**Leukocyte surface antigen CD53 (CD53), Homo sapiens**

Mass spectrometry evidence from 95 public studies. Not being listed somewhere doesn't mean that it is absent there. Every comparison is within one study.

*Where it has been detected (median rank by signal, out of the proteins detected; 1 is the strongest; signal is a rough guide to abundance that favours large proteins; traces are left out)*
* CD8+ CAR-T cells: no. 510 of 6400 (1 study)
* HMy2.C1R cells: no. 700 of 7700 (1 study)
* CD8+ T cell clones: no. 580 of 2800 (1 study)
* T cells: no. 770 of 4000 (5 studies, 260 to 1400)
* blood neutrophils: no. 820 of 3800 (9 studies, middle half 540 to 1400)
* CD4+ CAR-T cells: no. 960 of 5100 (1 study)
* SD-1 cells: no. 1100 of 5700 (1 study)
* intermediate monocytes: no. 980 of 4100 (1 study)
* microglia: no. 1500 of 7200 (1 study)
* Huh7 cells (Homo sapiens with Dengue virus): no. 780 of 1800 (1 study)
* iPSC-derived macrophages: no. 1500 of 6100 (2 studies, 1300 to 1700)
* Huh7 cells (Homo sapiens with Poliovirus): no. 860 of 1800 (1 study)
* B cells: no. 920 of 2000 (1 study)
* monocytes: no. 1200 of 2800 (3 studies, 760 to 2000)
* Huh7 cells (Homo sapiens with Zika virus): no. 950 of 1800 (1 study)
* monocytes (Homo sapiens with Zika virus): no. 1200 of 2800 (1 study)
* adipose tissue mast cells: no. 1300 of 3000 (1 study)
* MV4-11 cells: no. 1900 of 6300 (4 studies, 990 to 2900)
* monocyte-derived macrophages: no. 1800 of 5700 (6 studies, 400 to 3400)
* skin mast cells: no. 1300 of 2900 (1 study)
* CD8+ T cells: no. 1000 of 1700 (2 studies, 840 to 1200)
* OCI-AML3 cells: no. 2000 of 5200 (2 studies, 1300 to 2600)
* CD4+ T cells: no. 2400 of 7700 (2 studies, 600 to 4300)
* neutrophils: no. 1500 of 2900 (1 study)
* naive B cells: no. 1600 of 3300 (2 studies, 1200 to 2000)
* Mono-Mac-6 cells: no. 2300 of 6000 (1 study)
* leukemic stem/progenitor cells: no. 2600 of 7800 (1 study)
* RS4;11 cells: no. 2400 of 5800 (1 study)
* UT-7 cells: no. 2500 of 5900 (1 study)
* lymphoblastoid cells: no. 1700 of 2700 (1 study)
* EOL-1 cells: no. 2600 of 5900 (1 study)
* SIG-M5 cells: no. 2600 of 5800 (1 study)
* KG-1 cells: no. 2700 of 6000 (1 study)
* JeKo-1 cells: no. 2700 of 5500 (1 study)
* K562 cells: no. 3100 of 7300 (7 studies, 470 to 5000)
* MM.1S cells: no. 2800 of 5900 (5 studies, 2000 to 3300)
* colon: no. 2800 of 5600 (2 studies, 1900 to 3700)
* naive T cells: no. 2800 of 5400 (1 study)
* PL-21 cells: no. 2900 of 5700 (1 study)
* head and neck squamous cell carcinoma tumor: no. 3700 of 9200 (1 study)
* synovial membrane: no. 3200 of 7000 (1 study)
* mobilized peripheral blood CD34+ cells: no. 3600 of 8300 (1 study)
* U937 cells: no. 3200 of 6400 (1 study)
* MM6 cells: no. 3100 of 5900 (1 study)
* Jurkat cells: no. 3400 of 7000 (4 studies, 2300 to 4000)
* KG-1a cells: no. 3200 of 6000 (1 study)
* U1 cells (Homo sapiens with Human immunodeficiency virus 1): no. 3400 of 6400 (1 study)
* memory T cells: no. 3100 of 5500 (1 study)
* pancreatic tumor: no. 4000 of 8200 (2 studies)
* lung: no. 4400 of 9800 (2 studies, 3400 to 5500)
* KMS-34 cells: no. 3100 of 4700 (1 study)
* Kasumi-1 cells: no. 3700 of 5900 (1 study)
* OCI-AML2 cells: no. 3800 of 6100 (1 study)
* MOLM-13 cells: no. 4300 of 7600 (2 studies, 3000 to 5500)
* LP-1 cells: no. 4600 of 8100 (1 study)
* NALM-6 cells: no. 4600 of 8100 (1 study)
* melanoma: no. 4600 of 7300 (1 study)
* liver metastasis: no. 4600 of 7000 (1 study)
* lymphoma cell lines: no. 5500 of 9100 (1 study)
* ovarian tumor: no. 5500 of 8900 (1 study)

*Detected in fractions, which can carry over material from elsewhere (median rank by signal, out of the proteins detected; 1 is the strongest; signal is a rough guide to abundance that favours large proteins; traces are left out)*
* MM.1S cells, cell surface: no. 21 of 2900 (1 study)
* regulatory T cells, extracellular vesicles: no. 35 of 840 (1 study)
* KOPN-8 cells, cell surface: no. 73 of 2100 (1 study)
* CD8+ T cells, extracellular vesicles: no. 38 of 580 (1 study)
* natural killer cells, extracellular vesicles: no. 42 of 700 (1 study)
* PLB-985 cells, extracellular vesicles: no. 68 of 1500 (1 study)
* PLB-985 cells, extracellular vesicles (Homo sapiens with Aspergillus fumigatus): no. 74 of 1500 (1 study)
* CD4+ T cells, extracellular vesicles: no. 62 of 1000 (1 study)
* BJAB cells, cell surface: no. 66 of 940 (1 study)
* B cells, cell surface (Homo sapiens with Human gammaherpesvirus 4): no. 46 of 410 (1 study)
* AMO-1 cells, cell surface: no. 130 of 2600 (3 studies, 24 to 260)
* ARH-77 cells, cell surface: no. 150 of 2500 (1 study)
* BEL-1 cells, cell surface: no. 150 of 2300 (1 study)
* B cells, cell surface: no. 62 of 380 (1 study)
* SEM cells, cell surface: no. 160 of 2400 (1 study)
* L363 cells, cell surface: no. 220 of 3000 (1 study)
* monocytes, cell surface: no. 94 of 500 (1 study)
* B-ALL cell lines, cell surface: no. 120 of 750 (1 study)
* T cells, extracellular vesicles: no. 110 of 560 (1 study)
* myeloma cell lines, cell surface: no. 140 of 850 (1 study)
* Jurkat cells, extracellular vesicles: no. 360 of 4100 (2 studies, 130 to 590)
* SUP-B15 cells, cell surface: no. 310 of 2300 (1 study)
* EBV B lymphoblastoid cells, cell surface: no. 340 of 2700 (1 study)
* REH cells, cell surface: no. 310 of 2300 (1 study)
* RS4;11 cells, cell surface: no. 360 of 2600 (1 study)
* MOLM-14 cells, extracellular vesicles: no. 400 of 2800 (1 study)
* plasma cells, cell surface: no. 490 of 3500 (1 study)
* RPMI 8226 cells, cell surface: no. 490 of 3400 (1 study)
* THP-1 macrophages, lipid droplets: no. 370 of 1600 (1 study)
* myeloma plasma cells, cell surface: no. 430 of 2000 (1 study)
* BV-173 cells, cell surface: no. 550 of 2500 (1 study)
* lung, extracellular vesicles: no. 530 of 1800 (1 study)
* C91/PL cells, virions (Homo sapiens with Human T-lymphotropic virus 1): no. 590 of 2100 (1 study)

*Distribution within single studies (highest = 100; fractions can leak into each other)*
* haematopoietic and lymphoid cancer cell lines 100, autonomic ganglia cancer cell lines 8, biliary tract cancer cell lines 6, soft tissue cancer cell lines 4, down to thyroid cancer cells 3
* Kupffer cells 100
* KOPN-8 cells cell surface 100, SEM cells cell surface 63, BEL-1 cells cell surface 44, SUP-B15 cells cell surface 26, down to TOM-1 cells cell surface 2
* SD-1 cells 100, UT-7 cells 34, Mono-Mac-6 cells 33, RS4;11 cells 31, down to PLB-985 cells 6
* CCRF-SB cells 100, COG-LL-402h cells 93, TALL-104 cells 91, MHH-CALL-2 cells 87, down to RPMI-8402 cells 22
* Jurkat cells 100, K562 cells 42
* MOLM-16 cells 100, NOMO-1 cells 46, K562 cells 42

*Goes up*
* 14 days on 2D polystyrene vs day 0 — CD34-positive hematopoietic stem cells from mobilized peripheral blood of healthy donors, expanded in vitro — 2.1x (n=4)
* 14 days on 3D PDMS scaffolds vs day 0 — CD34-positive hematopoietic stem cells from mobilized peripheral blood of healthy donors, expanded in vitro — 2x (n=4)
* sodium butyrate (0.5 mM, 5 days) vs undifferentiated — human HL-60 clone 15 cells — 2.4x (n=4)
* sodium butyrate plus IL-5 (5 days) vs undifferentiated — human HL-60 clone 15 cells — 2.5x (n=4)
* MYLIP knockdown vs non-targeting control — lysosomes isolated by Lyso-IP from human K562 CRISPRi cells (total lysosomal extract) — 1.5x (n=3)
* ATP6V1E1 knockdown vs non-targeting control — lysosomes isolated by Lyso-IP from human K562 CRISPRi cells (total lysosomal extract) — 1.4x (n=3)
* autoimmune hepatitis vs metabolic dysfunction-associated steatotic liver disease — liver tissue of adults — 1.7x (n=15)
* periprosthetic joint infection vs non-infectious arthroplasty failure — sonicate fluid from arthroplasty components removed at revision surgery from people — 1.7x (n=24)
* MVA infection (12 h) vs mock-infected (12 h) — PMA-differentiated human THP-1 macrophages — 1.4x (n=2)
* MVA infection with cytosine arabinoside (12 h) vs mock-infected (12 h) — PMA-differentiated human THP-1 macrophages — 1.4x (n=2)
* 2% DMSO vs N2B27 medium without DMSO — human naive pluripotent stem cells differentiated in 2D culture toward trophectoderm — 2x
* prostratin vs untreated — human U1 promonocytic cells latently infected with HIV-1 — 1.3x (n=3)
* DON plus prostratin vs untreated — human U1 promonocytic cells latently infected with HIV-1 — 1.3x (n=3)
* prostratin vs untreated — human U937 promonocytic cells — 1.4x (n=3)

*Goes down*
* adrenocortical tumour vs normal adrenal tissue — adrenal gland tissue from children — 1.6x (n=32)
* EBV infection (7 days) vs uninfected — primary B cells isolated from human peripheral blood and cultured — 1.6x (n=3)
* EBV infection (14 days) vs uninfected — primary B cells isolated from human peripheral blood and cultured — 1.9x (n=3)
* imatinib-resistant ImR vs parental K562, both drug-free — human K562 chronic myeloid leukemia cells and their imatinib-resistant derivative ImR — 3.9x (n=4)
* LIN28A overexpression vs empty vector — human K562 cells stably transduced with a lentiviral vector — 1.7x (n=3)
* 100 nM crenolanib vs DMSO control — human MOLM-14 acute myeloid leukemia cells — 1.4x (n=3)
* 100 nM crenolanib vs DMSO control — extracellular vesicles secreted by human MOLM-14 acute myeloid leukemia cells — 2.1x (n=3)
* 10 nM crenolanib plus 50 nM HPI-1 vs DMSO control — extracellular vesicles secreted by human MOLM-14 acute myeloid leukemia cells — 1.9x (n=3)
* M1 polarization (LPS + IFN-gamma) vs M2 polarization (IL-4 + IL-13) — in vitro polarized macrophages derived from blood monocytes of healthy donors — 2.5x (n=3)

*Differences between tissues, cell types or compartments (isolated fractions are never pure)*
* membrane/organelle fraction vs cytosol, resting cells — Homo sapiens CD4+ T cells — 2.1x higher (n=3)
* 30,000 g pellet vs 10,000 g pellet — extracellular vesicles from conditioned medium of human Jurkat cells — 2.1x higher (n=3)
* 100,000 g pellet vs 10,000 g pellet — extracellular vesicles from conditioned medium of human Jurkat cells — 5.8x higher (n=3)
* monocytes vs CD8+ T cells — Homo sapiens — 2.1x higher (n=4)